## Plasmodium falciparum PF3D7_1023200, Orotidine 5'-phosphate decarboxylase

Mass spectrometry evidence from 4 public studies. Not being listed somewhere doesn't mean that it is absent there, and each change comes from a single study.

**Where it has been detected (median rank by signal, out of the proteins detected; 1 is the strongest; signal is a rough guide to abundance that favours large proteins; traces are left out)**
stage V gametocytes  #450 of 2300 (1 study)
cultured cells  #1200 of 3800 (2 studies, 910 to 1500)
asexual blood stage (Plasmodium falciparum with Homo sapiens)  #1600 of 5900 (1 study)
gametocytes  #2700 of 4300 (1 study)